Rattus norvegicus E3 ubiquitin-protein ligase Praja-2 (Pja2)

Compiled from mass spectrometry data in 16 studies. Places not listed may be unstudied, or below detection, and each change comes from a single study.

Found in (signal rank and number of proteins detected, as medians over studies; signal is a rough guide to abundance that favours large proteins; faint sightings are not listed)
• PC12 cells	no. 1700 of 2900 (2 studies, 920 to 2500)
• cultured neuronal cells	no. 3000 of 6300 (1 study)
• hippocampus	no. 3200 of 6800 (4 studies, 2200 to 3700)
• medial amygdala	no. 2700 of 4500 (1 study)
• cortical neurons	no. 2900 of 4700 (1 study)
• brain	no. 3400 of 6100 (2 studies, 2600 to 4200)
• cerebellum molecular layer	no. 3500 of 5100 (1 study)
• heart primordium	no. 4900 of 7200 (1 study)
• INS-1E cells	no. 7000 of 10000 (1 study)

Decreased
• rat INS-1E insulinoma cells | thapsigargin 200 nM (16 h) vs untreated | 2.6x (n=2)
• rat INS-1E insulinoma cells | thapsigargin 200 nM (24 h) vs untreated | 4.1x (n=2)

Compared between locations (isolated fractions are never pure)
• Rattus norvegicus INS-1E cells | cytoplasm vs total lysate | 2.2x higher (n=3)

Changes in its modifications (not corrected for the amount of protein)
• S320 phosphorylation (Q63364): differentiated rat L6 myotubes | aripiprazole vs untreated | quantified only in aripiprazole (n=4)
• S81 phosphorylation (Q63364): differentiated rat L6 myotubes | thapsigargin vs untreated | 4.1x higher (n=4)